**sec23a Protein transport protein Sec23A, Danio rerio**

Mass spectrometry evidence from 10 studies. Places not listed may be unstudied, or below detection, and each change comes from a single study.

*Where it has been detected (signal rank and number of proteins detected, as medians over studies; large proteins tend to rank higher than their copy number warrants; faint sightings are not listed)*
- retina [no. 220 of 1300 (1 study)]
- liver [no. 620 of 5200 (1 study)]
- embryo [no. 740 of 5700 (2 studies, 710 to 770)]
- PAC2 cells [no. 1300 of 6400 (1 study)]
- larva [no. 1500 of 6000 (1 study)]
- atrium [no. 1500 of 5300 (1 study)]
- ventricle [no. 1500 of 5000 (1 study)]
- larval trunk [no. 2100 of 5700 (1 study)]
- eye [no. 1600 of 2700 (1 study)]
- sperm [no. 2200 of 4700 (1 study)]